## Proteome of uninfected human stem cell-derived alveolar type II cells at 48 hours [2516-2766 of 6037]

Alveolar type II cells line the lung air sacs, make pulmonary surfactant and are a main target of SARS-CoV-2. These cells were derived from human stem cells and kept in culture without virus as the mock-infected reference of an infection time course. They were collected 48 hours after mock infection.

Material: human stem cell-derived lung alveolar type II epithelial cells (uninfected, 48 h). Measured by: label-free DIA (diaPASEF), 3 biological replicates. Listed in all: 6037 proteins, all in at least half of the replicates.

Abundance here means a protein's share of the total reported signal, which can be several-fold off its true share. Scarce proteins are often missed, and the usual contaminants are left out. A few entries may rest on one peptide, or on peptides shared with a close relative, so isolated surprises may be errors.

| rank | gene name | description | share (ppm) |
| --- | --- | --- | --- |
| 2516 | PIGS | GPI-anchor transamidase component PIGS | 47 |
| 2517 | HDGFL2 | Hepatoma-derived growth factor-related protein 2 | 47 |
| 2518 | CYP51A1 | Lanosterol 14-alpha demethylase | 47 |
| 2519 | STRN3 | Striatin-3 | 47 |
| 2520 | PHACTR4 | Phosphatase and actin regulator 4 | 47 |
| 2521 | ATP2A3 | Sarcoplasmic/endoplasmic reticulum calcium ATPase 3 | 47 |
| 2522 | ITGB4 | Integrin beta-4 | 47 |
| 2523 | KLC2 | Kinesin light chain 2 | 47 |
| 2524 | TMEM150A | Transmembrane protein 150A | 47 |
| 2525 | HIBADH | 3-hydroxyisobutyrate dehydrogenase, mitochondrial | 47 |
| 2526 | BET1L | BET1-like protein | 47 |
| 2527 | TM9SF4 | Transmembrane 9 superfamily member 4 | 47 |
| 2528 | PDE12 | 2',5'-phosphodiesterase 12 | 47 |
| 2529 | PSMD8 | 26S proteasome non-ATPase regulatory subunit 8 | 47 |
| 2530 | PLGRKT | Plasminogen receptor (KT) | 47 |
| 2531 | CENPB | Major centromere autoantigen B | 47 |
| 2532 | PTPRK | Receptor-type tyrosine-protein phosphatase kappa | 47 |
| 2533 | PEG10 | Retrotransposon-derived protein PEG10 | 47 |
| 2534 | SDHAF2 | Succinate dehydrogenase assembly factor 2, mitochondrial | 47 |
| 2535 | PSMB5 | Proteasome subunit beta type-5 | 47 |
| 2536 | DDX54 | ATP-dependent RNA helicase DDX54 | 47 |
| 2537 | ABCD3 | ATP-binding cassette sub-family D member 3 | 47 |
| 2538 | PRMT5 | Protein arginine N-methyltransferase 5 | 47 |
| 2539 | MRPL28 | Large ribosomal subunit protein bL28m | 47 |
| 2540 | CDV3 | Protein CDV3 homolog | 47 |
| 2541 | STX18 | Syntaxin-18 | 47 |
| 2542 | STRAP | Serine-threonine kinase receptor-associated protein | 47 |
| 2543 | ARHGAP8 | Rho GTPase-activating protein 8 | 47 |
| 2544 | SNX9 | Sorting nexin-9 | 47 |
| 2545 | A2ML1 | Alpha-2-macroglobulin-like protein 1 | 47 |
| 2546 | PGP | Glycerol-3-phosphate phosphatase | 47 |
| 2547 | CRYAA | Alpha-crystallin A chain | 47 |
| 2548 | PAPSS2 | Bifunctional 3'-phosphoadenosine 5'-phosphosulfate synthase 2 | 47 |
| 2549 | AHSA1 | Activator of 90 kDa heat shock protein ATPase homolog 1 | 47 |
| 2550 | CDK4 | Cyclin-dependent kinase 4 | 47 |
| 2551 | BZW2 | eIF5-mimic protein 1 | 47 |
| 2552 | LAMA3 | Laminin subunit alpha-3 | 47 |
| 2553 | SYP | Synaptophysin | 47 |
| 2554 | DSC2 | Desmocollin-2 | 47 |
| 2555 | EDC4 | Enhancer of mRNA-decapping protein 4 | 47 |
| 2556 | PDLIM7 | PDZ and LIM domain protein 7 | 46 |
| 2557 | CSK | Tyrosine-protein kinase CSK | 46 |
| 2558 | COPG2 | Coatomer subunit gamma-2 | 46 |
| 2559 | GOLM1 | Golgi membrane protein 1 | 46 |
| 2560 | B3GAT3 | Galactosylgalactosylxylosylprotein 3-beta-glucuronosyltransferase 3 | 46 |
| 2561 | NOL4L | Nucleolar protein 4-like | 46 |
| 2562 | GIPC1 | PDZ domain-containing protein GIPC1 | 46 |
| 2563 | MAIP1 | m-AAA protease-interacting protein 1, mitochondrial | 46 |
| 2564 | TANGO2 | Transport and Golgi organization protein 2 homolog | 46 |
| 2565 | WDR44 | WD repeat-containing protein 44 | 46 |
| 2566 | UBE2E3/UBE2E2 | Ubiquitin-conjugating enzyme E2 E3 | 46 |
| 2567 | PLA2G12A | Group XIIA secretory phospholipase A2 | 46 |
| 2568 | ZFR | Zinc finger RNA-binding protein | 46 |
| 2569 | EIF2S2 | Eukaryotic translation initiation factor 2 subunit 2 | 46 |
| 2570 | SEC63 | Translocation protein SEC63 homolog | 46 |
| 2571 | FAM20B | Glycosaminoglycan xylosylkinase | 46 |
| 2572 | RPS19BP1 | Active regulator of SIRT1 | 46 |
| 2573 | STAM2 | Signal transducing adapter molecule 2 | 46 |
| 2574 | GORASP2 | Golgi reassembly-stacking protein 2 | 46 |
| 2575 | SCLY | Selenocysteine lyase | 46 |
| 2576 | FADS1 | Acyl-CoA (8-3)-desaturase | 46 |
| 2577 | NFKB2 | Nuclear factor NF-kappa-B p100 subunit | 46 |
| 2578 | CTSO | Cathepsin O | 46 |
| 2579 | AFDN | Afadin | 46 |
| 2580 | AKR1B1 | Aldo-keto reductase family 1 member B1 | 46 |
| 2581 | BCS1L | Mitochondrial chaperone BCS1 | 46 |
| 2582 | RPL7L1 | Ribosomal protein uL30-like | 46 |
| 2583 | NDST1 | Bifunctional heparan sulfate N-deacetylase/N-sulfotransferase 1 | 46 |
| 2584 | SOD3 | Extracellular superoxide dismutase [Cu-Zn] | 46 |
| 2585 | SGPL1 | Sphingosine-1-phosphate lyase 1 | 46 |
| 2586 | HDGFL3 | Hepatoma-derived growth factor-related protein 3 | 46 |
| 2587 | CHMP3 | Charged multivesicular body protein 3 | 46 |
| 2588 | MAGI1 | Membrane-associated guanylate kinase, WW and PDZ domain-containing protein 1 | 46 |
| 2589 | SESN3 | Sestrin-3 | 46 |
| 2590 | HAX1 | HCLS1-associated protein X-1 | 46 |
| 2591 | GLTP | Glycolipid transfer protein | 46 |
| 2592 | TRIAP1 | TP53-regulated inhibitor of apoptosis 1 | 46 |
| 2593 | BRD4 | Bromodomain-containing protein 4 | 46 |
| 2594 | DLG3 | Disks large homolog 3 | 46 |
| 2595 | RCOR1 | REST corepressor 1 | 46 |
| 2596 | IPO9 | Importin-9 | 46 |
| 2597 | VEZF1 | Vascular endothelial zinc finger 1 | 46 |
| 2598 | LYRM2 | LYR motif-containing protein 2 | 46 |
| 2599 | QRSL1 | Glutamyl-tRNA(Gln) amidotransferase subunit A, mitochondrial | 46 |
| 2600 | NCBP2 | Nuclear cap-binding protein subunit 2 | 46 |
| 2601 | HNRNPLL | Heterogeneous nuclear ribonucleoprotein L-like | 46 |
| 2602 | CD81 | CD81 antigen | 46 |
| 2603 | GFM2 | Ribosome-releasing factor 2, mitochondrial | 46 |
| 2604 | CYRIB | CYFIP-related Rac1 interactor B | 45 |
| 2605 | STAT3 | Signal transducer and activator of transcription 3 | 45 |
| 2606 | TMEM63A | Mechanosensitive cation channel TMEM63A | 45 |
| 2607 | SCARF1 | Scavenger receptor class F member 1 | 45 |
| 2608 | ARHGAP17 | Rho GTPase-activating protein 17 | 45 |
| 2609 | PSMB4 | Proteasome subunit beta type-4 | 45 |
| 2610 | STX8 | Syntaxin-8 | 45 |
| 2611 | CHKB | Choline/ethanolamine kinase | 45 |
| 2612 | MRPL21 | Large ribosomal subunit protein bL21m | 45 |
| 2613 | SDHAF3 | Succinate dehydrogenase assembly factor 3, mitochondrial | 45 |
| 2614 | GALK1 | Galactokinase | 45 |
| 2615 | STRN | Striatin | 45 |
| 2616 | C19orf25 | UPF0449 protein C19orf25 | 45 |
| 2617 | LRRC8E | Volume-regulated anion channel subunit LRRC8E | 45 |
| 2618 | MECOM | Histone-lysine N-methyltransferase MECOM | 45 |
| 2619 | PEA15 | Astrocytic phosphoprotein PEA-15 | 45 |
| 2620 | CSTF2 | Cleavage stimulation factor subunit 2 | 45 |
| 2621 | TMA7 | Translation machinery-associated protein 7 | 45 |
| 2622 | ECSIT | Evolutionarily conserved signaling intermediate in Toll pathway, mitochondrial | 45 |
| 2623 | FAM120A | Constitutive coactivator of PPAR-gamma-like protein 1 | 45 |
| 2624 | KHDRBS2 | KH domain-containing, RNA-binding, signal transduction-associated protein 2 | 45 |
| 2625 | AP3S1 | AP-3 complex subunit sigma-1 | 45 |
| 2626 | EIF3G | Eukaryotic translation initiation factor 3 subunit G | 45 |
| 2627 | GCLC | Glutamate--cysteine ligase catalytic subunit | 45 |
| 2628 | CNTN1 | Contactin-1 | 45 |
| 2629 | PON3 | Serum paraoxonase/lactonase 3 | 45 |
| 2630 | ATG3 | Ubiquitin-like-conjugating enzyme ATG3 | 45 |
| 2631 | PAFAH1B1 | Platelet-activating factor acetylhydrolase IB subunit beta | 45 |
| 2632 | PSIP1 | PC4 and SFRS1-interacting protein | 45 |
| 2633 | SEC11A | Signal peptidase complex catalytic subunit SEC11A | 45 |
| 2634 | TYMP | Thymidine phosphorylase | 45 |
| 2635 | RBM15 | RNA-binding protein 15 | 45 |
| 2636 | UBE2R2 | Ubiquitin-conjugating enzyme E2 R2 | 45 |
| 2637 | SSR1 | Translocon-associated protein subunit alpha | 45 |
| 2638 | DMAP1 | DNA methyltransferase 1-associated protein 1 | 45 |
| 2639 | NUP50 | Nuclear pore complex protein Nup50 | 45 |
| 2640 | TKFC | Triokinase/FMN cyclase | 45 |
| 2641 | FAM174B | Membrane protein FAM174B | 45 |
| 2642 | MTFP1 | Mitochondrial fission process protein 1 | 45 |
| 2643 | TLE3 | Transducin-like enhancer protein 3 | 45 |
| 2644 | GALNS | N-acetylgalactosamine-6-sulfatase | 45 |
| 2645 | PSMF1 | Proteasome inhibitor PI31 subunit | 45 |
| 2646 | ATF7IP | Activating transcription factor 7-interacting protein 1 | 45 |
| 2647 | ADAM17 | Disintegrin and metalloproteinase domain-containing protein 17 | 45 |
| 2648 | CDC42BPB | Serine/threonine-protein kinase MRCK beta | 45 |
| 2649 | CAPS | Calcyphosin | 44 |
| 2650 | MTOR | Serine/threonine-protein kinase mTOR | 44 |
| 2651 | PFKP | ATP-dependent 6-phosphofructokinase, platelet type | 44 |
| 2652 | RPL38 | Large ribosomal subunit protein eL38 | 44 |
| 2653 | PLXNA2 | Plexin-A2 | 44 |
| 2654 | PPTC7 | Protein phosphatase PTC7 homolog | 44 |
| 2655 | PITHD1 | PITH domain-containing protein 1 | 44 |
| 2656 | RP2 | Protein XRP2 | 44 |
| 2657 | TRMT5 | tRNA (guanine(37)-N(1))-methyltransferase | 44 |
| 2658 | NACC1 | Nucleus accumbens-associated protein 1 | 44 |
| 2659 | VTI1B | Vesicle transport through interaction with t-SNAREs homolog 1B | 44 |
| 2660 | GOLGA5 | Golgin subfamily A member 5 | 44 |
| 2661 | PPP1R7 | Protein phosphatase 1 regulatory subunit 7 | 44 |
| 2662 | APOD | Apolipoprotein D | 44 |
| 2663 | DCTN6 | Dynactin subunit 6 | 44 |
| 2664 | TBL1XR1 | F-box-like/WD repeat-containing protein TBL1XR1 | 44 |
| 2665 | ARSB | Arylsulfatase B | 44 |
| 2666 | CERCAM | Inactive glycosyltransferase 25 family member 3 | 44 |
| 2667 | MRPS25 | Small ribosomal subunit protein mS25 | 44 |
| 2668 | MAPK1 | Mitogen-activated protein kinase 1 | 44 |
| 2669 | IRF2BP2 | Interferon regulatory factor 2-binding protein 2 | 44 |
| 2670 | MX2 | Interferon-induced GTP-binding protein Mx2 | 44 |
| 2671 | GON7 | EKC/KEOPS complex subunit GON7 | 44 |
| 2672 | DCP1A | mRNA-decapping enzyme 1A | 44 |
| 2673 | SNTB1 | Beta-1-syntrophin | 44 |
| 2674 | RTN3 | Reticulon-3 | 44 |
| 2675 | PPIG | Peptidyl-prolyl cis-trans isomerase G | 44 |
| 2676 | ARF6 | ADP-ribosylation factor 6 | 44 |
| 2677 | KMT2A | Histone-lysine N-methyltransferase 2A | 44 |
| 2678 | B2M | Beta-2-microglobulin | 44 |
| 2679 | SLC33A1 | Acetyl-coenzyme A transporter 1 | 44 |
| 2680 | NIF3L1 | NIF3-like protein 1 | 44 |
| 2681 | GLUD2 | Glutamate dehydrogenase 2, mitochondrial | 44 |
| 2682 | APPL1 | DCC-interacting protein 13-alpha | 44 |
| 2683 | QDPR | Dihydropteridine reductase | 44 |
| 2684 | WASF2 | Actin-binding protein WASF2 | 44 |
| 2685 | CHURC1 | Protein Churchill | 44 |
| 2686 | POMGNT1 | Protein O-linked-mannose beta-1,2-N-acetylglucosaminyltransferase 1 | 44 |
| 2687 | ATG9A | Autophagy-related protein 9A | 44 |
| 2688 | OSBPL8 | Oxysterol-binding protein-related protein 8 | 44 |
| 2689 | SLC27A1 | Long-chain fatty acid transport protein 1 | 44 |
| 2690 | CYP1A1 | Cytochrome P450 1A1 | 44 |
| 2691 | POLR3F | DNA-directed RNA polymerase III subunit RPC6 | 44 |
| 2692 | MPHOSPH10 | U3 small nucleolar ribonucleoprotein protein MPP10 | 44 |
| 2693 | DDX52 | Probable ATP-dependent RNA helicase DDX52 | 43 |
| 2694 | UBTD1 | Ubiquitin domain-containing protein 1 | 43 |
| 2695 | PPP4R3A | Serine/threonine-protein phosphatase 4 regulatory subunit 3A | 43 |
| 2696 | RRP12 | RRP12-like protein | 43 |
| 2697 | FXYD3 | FXYD domain-containing ion transport regulator 3 | 43 |
| 2698 | RHOT1 | Mitochondrial Rho GTPase 1 | 43 |
| 2699 | AQP4 | Aquaporin-4 | 43 |
| 2700 | PHRF1 | PHD and RING finger domain-containing protein 1 | 43 |
| 2701 | PEX14 | Peroxisomal membrane protein PEX14 | 43 |
| 2702 | C11orf54 | Ester hydrolase C11orf54 | 43 |
| 2703 | ALDOC | Fructose-bisphosphate aldolase C | 43 |
| 2704 | SF3B4 | Splicing factor 3B subunit 4 | 43 |
| 2705 | ZNF428 | Zinc finger protein 428 | 43 |
| 2706 | ADRM1 | Proteasomal ubiquitin receptor ADRM1 | 43 |
| 2707 | FAIM | Fas apoptotic inhibitory molecule 1 | 43 |
| 2708 | TSSC4 | U5 small nuclear ribonucleoprotein TSSC4 | 43 |
| 2709 | PIWIL4 | Piwi-like protein 4 | 43 |
| 2710 | UTP14A | U3 small nucleolar RNA-associated protein 14 homolog A | 43 |
| 2711 | VAV2 | Guanine nucleotide exchange factor VAV2 | 43 |
| 2712 | EEF1A2 | Elongation factor 1-alpha 2 | 43 |
| 2713 | DCAF7 | DDB1- and CUL4-associated factor 7 | 43 |
| 2714 | FLYWCH1 | FLYWCH-type zinc finger-containing protein 1 | 43 |
| 2715 | PYROXD2 | Pyridine nucleotide-disulfide oxidoreductase domain-containing protein 2 | 43 |
| 2716 | NDUFB1 | NADH dehydrogenase [ubiquinone] 1 beta subcomplex subunit 1 | 43 |
| 2717 | CARMIL1 | F-actin-uncapping protein LRRC16A | 43 |
| 2718 | TTC1 | Tetratricopeptide repeat protein 1 | 43 |
| 2719 | ZC3H4 | Zinc finger CCCH domain-containing protein 4 | 43 |
| 2720 | UPF1 | Regulator of nonsense transcripts 1 | 43 |
| 2721 | PPP2R2D | Serine/threonine-protein phosphatase 2A 55 kDa regulatory subunit B delta isoform | 43 |
| 2722 | TMEM87A | Transmembrane protein 87A | 43 |
| 2723 | CANT1 | Soluble calcium-activated nucleotidase 1 | 43 |
| 2724 | LIMS1 | LIM and senescent cell antigen-like-containing domain protein 1 | 43 |
| 2725 | TIPRL | TIP41-like protein | 42 |
| 2726 | TOMM20 | Mitochondrial import receptor subunit TOM20 homolog | 42 |
| 2727 | SEC24A | Protein transport protein Sec24A | 42 |
| 2728 | NCBP3 | Nuclear cap-binding protein subunit 3 | 42 |
| 2729 | POLR2J | DNA-directed RNA polymerase II subunit RPB11-a | 42 |
| 2730 | GCLM | Glutamate--cysteine ligase regulatory subunit | 42 |
| 2731 | UBE2E1 | Ubiquitin-conjugating enzyme E2 E1 | 42 |
| 2732 | PGM2 | Phosphopentomutase | 42 |
| 2733 | COQ7 | NADPH-dependent 3-demethoxyubiquinone 3-hydroxylase, mitochondrial | 42 |
| 2734 | ST14 | Suppressor of tumorigenicity 14 protein | 42 |
| 2735 | FRAS1 | Extracellular matrix organizing protein FRAS1 | 42 |
| 2736 | PRPS1 | Ribose-phosphate pyrophosphokinase 1 | 42 |
| 2737 | UBE3A | Ubiquitin-protein ligase E3A | 42 |
| 2738 | CD99 | CD99 antigen | 42 |
| 2739 | TTC13 | Tetratricopeptide repeat protein 13 | 42 |
| 2740 | RMC1 | Regulator of MON1-CCZ1 complex | 42 |
| 2741 | RBM15B | Putative RNA-binding protein 15B | 42 |
| 2742 | EHD2 | EH domain-containing protein 2 | 42 |
| 2743 | CTPS2 | CTP synthase 2 | 42 |
| 2744 | HTATIP2 | Protein HTATIP2 | 42 |
| 2745 | EXOSC10 | Exosome complex component 10 | 42 |
| 2746 | TIMM50 | Mitochondrial import inner membrane translocase subunit TIM50 | 42 |
| 2747 | ARB2A | Cotranscriptional regulator ARB2A | 42 |
| 2748 | ISY1 | Pre-mRNA-splicing factor ISY1 homolog | 42 |
| 2749 | CBX8 | Chromobox protein homolog 8 | 42 |
| 2750 | PDSS2 | All trans-polyprenyl-diphosphate synthase PDSS2 | 42 |
| 2751 | GPHN | Gephyrin | 42 |
| 2752 | MEAK7 | MTOR-associated protein MEAK7 | 42 |
| 2753 | CLCC1 | Chloride channel CLIC-like protein 1 | 42 |
| 2754 | NUP85 | Nuclear pore complex protein Nup85 | 42 |
| 2755 | UTP3 | Something about silencing protein 10 | 42 |
| 2756 | GULP1 | PTB domain-containing engulfment adapter protein 1 | 42 |
| 2757 | ACSS1 | Acetyl-coenzyme A synthetase 2-like, mitochondrial | 42 |
| 2758 | MAP7 | Ensconsin | 42 |
| 2759 | EIF2AK3 | Eukaryotic translation initiation factor 2-alpha kinase 3 | 42 |
| 2760 | MICOS13 | MICOS complex subunit MIC13 | 42 |
| 2761 | RAB9A | Ras-related protein Rab-9A | 42 |
| 2762 | TMX2 | Thioredoxin-related transmembrane protein 2 | 42 |
| 2763 | INTS6 | Integrator complex subunit 6 | 42 |
| 2764 | UBE2K | Ubiquitin-conjugating enzyme E2 K | 42 |
| 2765 | ATL2 | Atlastin-2 | 42 |
| 2766 | AP2A2 | AP-2 complex subunit alpha-2 | 42 |